OsI_18515, 60S ribosomal protein l18, Oryza sativa

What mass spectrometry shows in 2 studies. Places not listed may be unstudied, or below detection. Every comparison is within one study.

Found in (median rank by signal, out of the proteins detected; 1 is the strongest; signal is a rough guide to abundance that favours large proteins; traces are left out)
  leaf: #3700 of 10000 (1 study)

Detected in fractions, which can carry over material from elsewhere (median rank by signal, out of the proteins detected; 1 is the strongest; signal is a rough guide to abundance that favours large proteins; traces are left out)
  leaf sheath, plasma membrane: #260 of 1900 (1 study)
  etiolated seedling, plasma membrane: #270 of 1500 (1 study)
  leaf, plasma membrane: #400 of 2000 (1 study)